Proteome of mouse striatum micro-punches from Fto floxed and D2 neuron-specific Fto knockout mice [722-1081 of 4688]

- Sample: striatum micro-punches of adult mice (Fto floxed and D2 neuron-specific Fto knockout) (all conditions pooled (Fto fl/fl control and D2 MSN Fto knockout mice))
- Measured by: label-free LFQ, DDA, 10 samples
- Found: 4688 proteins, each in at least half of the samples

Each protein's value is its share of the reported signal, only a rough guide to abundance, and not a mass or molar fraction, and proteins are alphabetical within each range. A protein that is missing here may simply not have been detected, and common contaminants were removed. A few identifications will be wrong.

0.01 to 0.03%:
symbol	accession	description
Abr	Q5SSL4	Active breakpoint cluster region-related protein
Acadl	P51174	Long-chain specific acyl-CoA dehydrogenase, mitochondrial
Acat2	Q8CAY6	Acetyl-CoA acetyltransferase, cytosolic
Acot13	Q9CQR4	Acyl-coenzyme A thioesterase 13
Acsl6	Q91WC3	Long-chain-fatty-acid--CoA ligase 6
Actr1b	Q8R5C5	Beta-centractin
Adam22	Q9R1V6	Disintegrin and metalloproteinase domain-containing protein 22
Adh5	P28474	Alcohol dehydrogenase class-3
Adissp	Q9D1K7	Adipose-secreted signaling protein
Adss2	P46664	Adenylosuccinate synthetase isozyme 2
Afg3l2	Q8JZQ2	Mitochondrial inner membrane m-AAA protease component AFG3L2
Agap2	Q3UHD9	Arf-GAP with GTPase, ANK repeat and PH domain-containing protein 2
Agap3	Q8VHH5	Arf-GAP with GTPase, ANK repeat and PH domain-containing protein 3
Agfg1	Q8K2K6	Arf-GAP domain and FG repeat-containing protein 1
Agk	Q9ESW4	Acylglycerol kinase, mitochondrial
Aifm1	Q9Z0X1	Apoptosis-inducing factor 1, mitochondrial
Ak1	Q9R0Y5	Adenylate kinase isoenzyme 1
Ak3	Q9WTP7	GTP:AMP phosphotransferase AK3, mitochondrial
Akap12	Q9WTQ5	A-kinase anchor protein 12
Aldh1b1	Q9CZS1	Aldehyde dehydrogenase X, mitochondrial
Aldh7a1	Q9DBF1	Alpha-aminoadipic semialdehyde dehydrogenase
Anp32a	O35381	Acidic leucine-rich nuclear phosphoprotein 32 family member A
Anxa7	Q07076	Annexin A7
Apoa1	Q00623	Apolipoprotein A-I
Apoo	Q9DCZ4	MICOS complex subunit Mic26
Appl1	Q8K3H0	DCC-interacting protein 13-alpha
Arfgap1	Q9EPJ9	ADP-ribosylation factor GTPase-activating protein 1
Arpc5	Q9CPW4	Actin-related protein 2/3 complex subunit 5
Arpp21	Q9DCB4	cAMP-regulated phosphoprotein 21
Arrb1	Q8BWG8	Beta-arrestin-1
Atp1b3	P97370	Sodium/potassium-transporting ATPase subunit beta-3
Atp5f1e	P56382	ATP synthase F(1) complex subunit epsilon, mitochondrial
Atp5mf	P56135	ATP synthase F(0) complex subunit f, mitochondrial
Atp5mj	P56379	ATP synthase F(0) complex subunit j, mitochondrial
Atp6v1f	Q9D1K2	V-type proton ATPase subunit F
Bag6	Q9Z1R2	Large proline-rich protein BAG6
Bcr	Q6PAJ1	Breakpoint cluster region protein
Blmh	Q8R016	Bleomycin hydrolase
Blvra	Q9CY64	Biliverdin reductase A
Brsk1	Q5RJI5	Serine/threonine-protein kinase BRSK1
C1qbp	O35658	Complement component 1 Q subcomponent-binding protein, mitochondrial
Cacna1e	Q61290	Voltage-dependent R-type calcium channel subunit alpha-1E
Cacybp	Q9CXW3	Calcyclin-binding protein
Cask	O70589	Peripheral plasma membrane protein CASK
Cbr3	Q8K354	Carbonyl reductase [NADPH] 3
Cd81	P35762	CD81 antigen
Cd82	P40237	CD82 antigen
Cdc37	Q61081	Hsp90 co-chaperone Cdc37
Cdh13	Q9WTR5	Cadherin-13
Cdv3	Q4VAA2	Protein CDV3
Celf2	Q9Z0H4	CUGBP Elav-like family member 2
Cep170	Q6A065	Centrosomal protein of 170 kDa
Cep170b	Q80U49	Centrosomal protein of 170 kDa protein B
Cfl2	P45591	Cofilin-2
Chmp4b	Q9D8B3	Charged multivesicular body protein 4b
Clic4	Q9QYB1	Chloride intracellular channel protein 4
Clip2	Q9Z0H8	CAP-Gly domain-containing linker protein 2
Clu	Q06890	Clusterin
Cmpk1	Q9DBP5	UMP-CMP kinase
Cntn2	Q61330	Contactin-2
Cntnap1	O54991	Contactin-associated protein 1
Cntnap2	Q9CPW0	Contactin-associated protein-like 2
Cops2	P61202	COP9 signalosome complex subunit 2
Cops3	O88543	COP9 signalosome complex subunit 3
Cotl1	Q9CQI6	Coactosin-like protein
Cox7a2	P48771	Cytochrome c oxidase subunit 7A2, mitochondrial
Cpe	Q00493	Carboxypeptidase E
Crocc	Q8CJ40	Rootletin
Ctbp1	O88712	C-terminal-binding protein 1
Cttnbp2	B9EJA2	Cortactin-binding protein 2
Cul5	Q9D5V5	Cullin-5
Cyb5r3	Q9DCN2	NADH-cytochrome b5 reductase 3
Dbi	P31786	Acyl-CoA-binding protein
Ddb1	Q3U1J4	DNA damage-binding protein 1
Dgkb	Q6NS52	Diacylglycerol kinase beta
Dhx9	O70133	ATP-dependent RNA helicase A
Dip2b	Q3UH60	Disco-interacting protein 2 homolog B
Diras2	Q5PR73	GTP-binding protein Di-Ras2
Dlgap2	Q8BJ42	Disks large-associated protein 2
Dlgap3	Q6PFD5	Disks large-associated protein 3
Dlgap4	B1AZP2	Disks large-associated protein 4
Dmtn	Q9WV69	Dematin
Dnaja1	P63037	DnaJ homolog subfamily A member 1
Dnaja2	Q9QYJ0	DnaJ homolog subfamily A member 2
Dpp10	Q6NXK7	Inactive dipeptidyl peptidase 10
Dpp3	Q99KK7	Dipeptidyl peptidase 3
Dtd1	Q9DD18	D-aminoacyl-tRNA deacylase 1
Dusp3	Q9D7X3	Dual specificity protein phosphatase 3
Dynlrb1	P62627	Dynein light chain roadblock-type 1
Eef1b	O70251	Elongation factor 1-beta
Eef1d	F6ZFU0	Elongation factor 1-delta
Eif4g1	Q6NZJ6	Eukaryotic translation initiation factor 4 gamma 1
Eif5a	P63242	Eukaryotic translation initiation factor 5A-1
Elavl1	P70372	ELAV-like protein 1
Ensa	P60840	Alpha-endosulfine
Epn2	Q8CHU3	Epsin-2
Erlin2	Q8BFZ9	Erlin-2
Ermn	Q5EBJ4	Ermin
Etfdh	Q921G7	Electron transfer flavoprotein-ubiquinone oxidoreductase, mitochondrial
Fahd2a	Q3TC72	Oxaloacetate tautomerase Fahd2a, mitochondrial
FAM120A	Q6A0A9	Constitutive coactivator of PPAR-gamma-like protein 1
Fam136a	Q9CR98	Protein FAM136A
Fbxl16	A2RT62	F-box/LRR-repeat protein 16
Fkbp4	P30416	Peptidyl-prolyl cis-trans isomerase FKBP4
Ftl1	P29391	Ferritin light chain 1
Fxyd6	Q9D164	FXYD domain-containing ion transport regulator 6
G3bp2	P97379	Ras GTPase-activating protein-binding protein 2
Gabarapl2	P60521	Gamma-aminobutyric acid receptor-associated protein-like 2
Gad1	P48318	Glutamate decarboxylase 1
Gars1	Q9CZD3	Glycine--tRNA ligase
Gdap1l1	Q8VE33	Ganglioside-induced differentiation-associated protein 1-like 1
Ggt7	Q99JP7	Glutathione hydrolase 7
Git1	Q68FF6	ARF GTPase-activating protein GIT1
Glo1	Q9CPU0	Lactoylglutathione lyase
Gltp	Q9JL62	Glycolipid transfer protein
Gmps	Q3THK7	GMP synthase [glutamine-hydrolyzing]
Gnas	P63094	Guanine nucleotide-binding protein G(s) subunit alpha isoforms short
Gnaz	O70443	Guanine nucleotide-binding protein G(z) subunit alpha
Gng12	Q9DAS9	Guanine nucleotide-binding protein G(I)/G(S)/G(O) subunit gamma-12
Gprin3	Q8BWS5	G protein-regulated inducer of neurite outgrowth 3
Gpx4	O70325	Phospholipid hydroperoxide glutathione peroxidase GPX4
Grb2	Q60631	Growth factor receptor-bound protein 2
Grhpr	Q91Z53	Glyoxylate reductase/hydroxypyruvate reductase
Gria1	P23818	Glutamate receptor 1
Grm3	Q9QYS2	Metabotropic glutamate receptor 3
Grm5	Q3UVX5	Metabotropic glutamate receptor 5
Gsk3b	Q9WV60	Glycogen synthase kinase-3 beta
Gsn	P13020	Gelsolin
H1-0	P10922	Histone H1.0
H1-5	P43276	Histone H1.5
Hapln1	Q9QUP5	Hyaluronan and proteoglycan link protein 1
Hars1	Q61035	Histidine--tRNA ligase, cytoplasmic
Hdgf	P51859	Hepatoma-derived growth factor
Hebp1	Q9R257	Heme-binding protein 1
Hepacam	Q640R3	Hepatic and glial cell adhesion molecule
Hibadh	Q99L13	3-hydroxyisobutyrate dehydrogenase, mitochondrial
Hnrnpab	Q99020	Heterogeneous nuclear ribonucleoprotein A/B
Hnrnpc	Q9Z204	Heterogeneous nuclear ribonucleoproteins C1/C2
Hnrnpdl	Q9Z130	Heterogeneous nuclear ribonucleoprotein D-like
Hras	Q61411	GTPase HRas
Huwe1	Q7TMY8	E3 ubiquitin-protein ligase HUWE1
Iars2	Q8BIJ6	Isoleucine--tRNA ligase, mitochondrial
Icam5	Q60625	Intercellular adhesion molecule 5
Ilf3	Q9Z1X4	Interleukin enhancer-binding factor 3
Inpp4a	Q9EPW0	Inositol polyphosphate-4-phosphatase type I A
Iqsec1	Q8R0S2	IQ motif and SEC7 domain-containing protein 1
Isyna1	Q9JHU9	Inositol-3-phosphate synthase 1
Itpka	Q8R071	Inositol-trisphosphate 3-kinase A
Ivd	Q9JHI5	Isovaleryl-CoA dehydrogenase, mitochondrial
Kalrn	A2CG49	Kalirin
Kcnab2	P62482	Voltage-gated potassium channel subunit beta-2
Kctd12	Q6WVG3	BTB/POZ domain-containing protein KCTD12
Kiaa0513	Q8R0A7	Uncharacterized protein KIAA0513
Kif1a	P33173	Kinesin-like protein KIF1A
Kif2a	P28740	Kinesin-like protein KIF2A
Kif5b	Q61768	Kinesin-1 heavy chain
Klc1	O88447	Kinesin light chain 1
Lancl2	Q9JJK2	LanC-like protein 2
Lgalsl	Q8VED9	Galectin-related protein
Lgi1	Q9JIA1	Leucine-rich glioma-inactivated protein 1
Lin7c	O88952	Protein lin-7 homolog C
Lrp1	Q91ZX7	Prolow-density lipoprotein receptor-related protein 1
Lypla2	Q9WTL7	Acyl-protein thioesterase 2
Macroh2a1	Q9QZQ8	Core histone macro-H2A.1
Madd	Q80U28	MAP kinase-activating death domain protein
Maoa	Q64133	Amine oxidase [flavin-containing] A
Map1lc3a	Q91VR7	Microtubule-associated protein 1 light chain 3 alpha
Map7d1	A2AJI0	MAP7 domain-containing protein 1
Mark1	Q8VHJ5	Serine/threonine-protein kinase MARK1
Mark2	Q05512	Serine/threonine-protein kinase MARK2
Mcu	Q3UMR5	Calcium uniporter protein, mitochondrial
Me2	Q99KE1	NAD-dependent malic enzyme, mitochondrial
Me3	Q8BMF3	NADP-dependent malic enzyme, mitochondrial
Mpi	Q924M7	Mannose-6-phosphate isomerase
Mpp2	Q9WV34	MAGUK p55 subfamily member 2
Mrpl12	Q9DB15	Large ribosomal subunit protein bL12m
Mtatp8	P03930	ATP synthase F(0) complex subunit 8
Mtcl3	Q6NZL0	Microtubule cross-linking factor 3
Mtdh	Q80WJ7	Protein LYRIC
Mthfd1	Q922D8	C-1-tetrahydrofolate synthase, cytoplasmic
Mthfd1l	Q3V3R1	Monofunctional C1-tetrahydrofolate synthase, mitochondrial
Mtx2	O88441	Metaxin-2
Myh14	Q6URW6	Myosin-14
Myo1d	Q5SYD0	Unconventional myosin-Id
Nap1l4	Q78ZA7	Nucleosome assembly protein 1-like 4
Ncan	P55066	Neurocan core protein
Ncs1	Q8BNY6	Neuronal calcium sensor 1
Ndufa13	Q9ERS2	NADH dehydrogenase [ubiquinone] 1 alpha subcomplex subunit 13
Ndufab1	Q9CR21	Acyl carrier protein, mitochondrial
Ndufb11	O09111	NADH dehydrogenase [ubiquinone] 1 beta subcomplex subunit 11, mitochondrial
Ndufb4	Q9CQC7	NADH dehydrogenase [ubiquinone] 1 beta subcomplex subunit 4
Ndufb7	Q9CR61	NADH dehydrogenase [ubiquinone] 1 beta subcomplex subunit 7
Ndufc2	Q9CQ54	NADH dehydrogenase [ubiquinone] 1 subunit C2
Ndufs3	Q9DCT2	NADH dehydrogenase [ubiquinone] iron-sulfur protein 3, mitochondrial
Ndufv3	Q3U422	NADH:ubiquinone oxidoreductase core subunit V3
Nebl	Q9DC07	LIM zinc-binding domain-containing Nebulette
Negr1	Q80Z24	Neuronal growth regulator 1
Nfs1	Q9Z1J3	Cysteine desulfurase
Ngef	Q8CHT1	Ephexin-1
Nherf1	P70441	Na(+)/H(+) exchange regulatory cofactor NHE-RF1
Nipsnap2	O55126	Protein NipSnap homolog 2
Nme1	P15532	Nucleoside diphosphate kinase A
Nrgn	P60761	Neurogranin
Nrxn3	Q6P9K9	Neurexin-3
Numbl	O08919	Numb-like protein
Oat	P29758	Ornithine aminotransferase, mitochondrial
Obscn	A2AAJ9	Obscurin
Ola1	Q9CZ30	Obg-like ATPase 1
Pa2g4	P50580	Proliferation-associated protein 2G4
Pafah1b2	Q61206	Platelet-activating factor acetylhydrolase IB subunit alpha2
Paics	Q9DCL9	Bifunctional phosphoribosylaminoimidazole carboxylase/phosphoribosylaminoimidazole succinocarboxamide synthetase
Pak3	Q61036	Serine/threonine-protein kinase PAK 3
Pcbp2	Q61990	Poly(rC)-binding protein 2
Pccb	Q99MN9	Propionyl-CoA carboxylase beta chain, mitochondrial
Pdcd5	P56812	Programmed cell death protein 5
Pde1a	Q61481	Dual specificity calcium/calmodulin-dependent 3',5'-cyclic nucleotide phosphodiesterase 1A
Pdia4	P08003	Protein disulfide-isomerase A4
Pdia6	Q922R8	Protein disulfide-isomerase A6
Pfdn5	Q9WU28	Prefoldin subunit 5
Pfkl	P12382	ATP-dependent 6-phosphofructokinase, liver type
Pgd	Q9DCD0	6-phosphogluconate dehydrogenase, decarboxylating
Pgls	Q9CQ60	6-phosphogluconolactonase
Pgm2l1	Q8CAA7	Glucose 1,6-bisphosphate synthase
Plcl2	Q8K394	Inactive phospholipase C-like protein 2
Plppr4	Q7TME0	Phospholipid phosphatase-related protein type 4
Pls3	Q99K51	Plastin-3
Plxna4	Q80UG2	Plexin-A4
Pmm1	O35621	Phosphomannomutase 1
Ppa2	Q91VM9	Inorganic pyrophosphatase 2, mitochondrial
Ppme1	Q8BVQ5	Protein phosphatase methylesterase 1
Ppp1ca	P62137	Serine/threonine-protein phosphatase PP1-alpha catalytic subunit
Ppp1r2	Q9DCL8	Protein phosphatase inhibitor 2
Ppp2cb	P62715	Serine/threonine-protein phosphatase 2A catalytic subunit beta isoform
Prdx4	O08807	Peroxiredoxin-4
Prkar1a	Q9DBC7	cAMP-dependent protein kinase type I-alpha regulatory subunit
Prkar2a	P12367	cAMP-dependent protein kinase type II-alpha regulatory subunit
Prpf19	Q99KP6	Pre-mRNA-processing factor 19
Psma4	Q9R1P0	Proteasome subunit alpha type-4
Psma6	Q9QUM9	Proteasome subunit alpha type-6
Psmb2	Q9R1P3	Proteasome subunit beta type-2
Psmb4	P99026	Proteasome subunit beta type-4
Psmb6	Q60692	Proteasome subunit beta type-6
Psmc1	P62192	26S proteasome regulatory subunit 4
Psmc2	P46471	26S proteasome regulatory subunit 7
Psmc3	O88685	26S proteasome regulatory subunit 6A
Psmc5	P62196	26S proteasome regulatory subunit 8
Psmd1	Q3TXS7	26S proteasome non-ATPase regulatory subunit 1
Psmd6	Q99JI4	26S proteasome non-ATPase regulatory subunit 6
Ptk2b	Q9QVP9	Protein-tyrosine kinase 2-beta
Ptpa	P58389	Serine/threonine-protein phosphatase 2A activator
Ptpn11	P35235	Tyrosine-protein phosphatase non-receptor type 11
Ptpn5	P54830	Tyrosine-protein phosphatase non-receptor type 5
Ptprd	Q64487	Receptor-type tyrosine-protein phosphatase delta
Ptprn2	P80560	Receptor-type tyrosine-protein phosphatase N2
Ptprs	B0V2N1	Receptor-type tyrosine-protein phosphatase S
Purb	O35295	Transcriptional regulator protein Pur-beta
Rab1b	Q9D1G1	Ras-related protein Rab-1B
Rab3gap1	Q80UJ7	Rab3 GTPase-activating protein catalytic subunit
Rack1	P68040	Small ribosomal subunit protein RACK1
Rad23b	P54728	UV excision repair protein RAD23 homolog B
Rbmx	Q9WV02	RNA-binding motif protein, X chromosome
Rdx	P26043	Radixin
Reep5	G3X8R0	Receptor expression-enhancing protein
Rhog	P84096	Rho-related GTP-binding protein RhoG
Rims1	Q99NE5	Regulating synaptic membrane exocytosis protein 1
Rnh1	Q91VI7	Ribonuclease inhibitor
Rogdi	Q3TDK6	Protein rogdi homolog
Rpl13	P47963	Large ribosomal subunit protein eL13
Rpl13a	P19253	Large ribosomal subunit protein uL13
Rpl14	Q9CR57	Large ribosomal subunit protein eL14
Rpl17	Q9CPR4	Large ribosomal subunit protein uL22
Rpl3	P27659	Large ribosomal subunit protein uL3
Rpl5	P47962	Large ribosomal subunit protein uL18
Rpl6	P47911	Large ribosomal subunit protein eL6
Rpl7	P14148	Large ribosomal subunit protein uL30
Rpl8	P62918	Large ribosomal subunit protein uL2
Rplp0	P14869	Large ribosomal subunit protein uL10
Rpn1	Q91YQ5	Dolichyl-diphosphooligosaccharide--protein glycosyltransferase subunit 1
Rps11	P62281	Small ribosomal subunit protein uS17
Rps18	P62270	Small ribosomal subunit protein uS13
Rps19	Q9CZX8	Small ribosomal subunit protein eS19
Rps2	P25444	Small ribosomal subunit protein uS5
Rps25	P62852	Small ribosomal subunit protein eS25
Rps3a	P97351	Small ribosomal subunit protein eS1
Rps6	P62754	Small ribosomal subunit protein eS6
Rps8	P62242	Small ribosomal subunit protein eS8
Samm50	Q8BGH2	Sorting and assembly machinery component 50 homolog
Sars1	P26638	Serine--tRNA ligase, cytoplasmic
Sbf1	Q6ZPE2	Myotubularin-related protein 5
Scamp5	Q9JKD3	Secretory carrier-associated membrane protein 5
Sccpdh	Q8R127	Saccharopine dehydrogenase-like oxidoreductase
Scn2b	Q56A07	Sodium channel regulatory subunit beta-2
Scp2	P32020	Sterol carrier protein 2
Selenbp1/Selenbp2	P17563	Methanethiol oxidase
Septin4	P28661	Septin-4
Serpinb6	Q60854	Serpin B6
Sfxn1	Q99JR1	Sideroflexin-1
Sfxn5	Q925N0	Sideroflexin-5
Sh3gl3	Q62421	Endophilin-A3
Sipa1l1	Q8C0T5	Signal-induced proliferation-associated 1-like protein 1
Slc6a3	Q61327	Sodium-dependent dopamine transporter
Slk	O54988	STE20-like serine/threonine-protein kinase
Snap47	Q8R570	Synaptosomal-associated protein 47
Sncg	Q9Z0F7	Gamma-synuclein
Snd1	Q78PY7	Staphylococcal nuclease domain-containing protein 1
Snx1	Q9WV80	Sorting nexin-1
Snx12	O70493	Sorting nexin-12
Srgap3	Q812A2	SLIT-ROBO Rho GTPase-activating protein 3
Stx12	Q9ER00	Syntaxin-12
Stx7	O70439	Syntaxin-7
Sub1	P11031	Activated RNA polymerase II transcriptional coactivator p15
Sugt1	Q9CX34	Protein SGT1 homolog
Sumo3	Q9Z172	Small ubiquitin-related modifier 3
Syn3	Q8JZP2	Synapsin-3
Syne1	Q6ZWR6	Nesprin-1
Syt7	Q9R0N7	Synaptotagmin-7
Tbc1d10b	Q8BHL3	TBC1 domain family member 10B
Tfg	Q9Z1A1	TFG protein
Th	P24529	Tyrosine 3-monooxygenase
Thop1	Q8C1A5	Thimet oligopeptidase
Timm13	P62075	Mitochondrial import inner membrane translocase subunit Tim13
Timm9	Q9WV98	Mitochondrial import inner membrane translocase subunit Tim9
Tln1	P26039	Talin-1
Tmem30a	Q8VEK0	Cell cycle control protein 50A
Tnik	P83510	Traf2 and NCK-interacting protein kinase
Tom1l2	Q5SRX1	TOM1-like protein 2
Tpd52	F8WHQ1	Tumor protein D52
Tpd52l2	Q8BKP1	Tumor protein D52-like 2
Tpm1	F8WID5	Tropomyosin 1, alpha
Tpp2	Q64514	Tripeptidyl-peptidase 2
Tpt1	P63028	Translationally-controlled tumor protein
Trim2	Q9ESN6	Tripartite motif-containing protein 2
Tspan7	Q62283	Tetraspanin-7
Tuba1b	P05213	Tubulin alpha-1B chain
Twf1	Q91YR1	Twinfilin-1
Twf2	Q9Z0P5	Twinfilin-2
Txnl1	Q8CDN6	Thioredoxin-like protein 1
Ube2m	P61082	NEDD8-conjugating enzyme Ubc12
Ube2o	Q6ZPJ3	(E3-independent) E2 ubiquitin-conjugating enzyme UBE2O
Ube2v2	Q9D2M8	Ubiquitin-conjugating enzyme E2 variant 2
Uchl3/Uchl4	Q9JKB1	Ubiquitin carboxyl-terminal hydrolase isozyme L3
Ugp2	Q91ZJ5	UTP--glucose-1-phosphate uridylyltransferase
Unc13a	Q4KUS2	Protein unc-13 homolog A
Uqcrq	Q9CQ69	Cytochrome b-c1 complex subunit 8
Usp14	Q9JMA1	Ubiquitin carboxyl-terminal hydrolase 14
Vcan	Q62059	Versican core protein
Vcpip1	Q8CDG3	Deubiquitinating protein VCPIP1
Vgf	Q0VGU4	Neurosecretory protein VGF
Vim	P20152	Vimentin
Vps13c	Q8BX70	Intermembrane lipid transfer protein VPS13C
Vps26b	Q8C0E2	Vacuolar protein sorting-associated protein 26B
Vta1	Q9CR26	Vacuolar protein sorting-associated protein VTA1 homolog
Wars1	P32921	Tryptophan--tRNA ligase, cytoplasmic
Wasf1	Q8R5H6	Actin-binding protein WASF1
Wbp2	P97765	WW domain-binding protein 2
Wdr37	Q8CBE3	WD repeat-containing protein 37
Wdr47	Q8CGF6	WD repeat-containing protein 47
Wdr48	Q8BH57	WD repeat-containing protein 48
Wfs1	P56695	Wolframin
Yars1	Q91WQ3	Tyrosine--tRNA ligase, cytoplasmic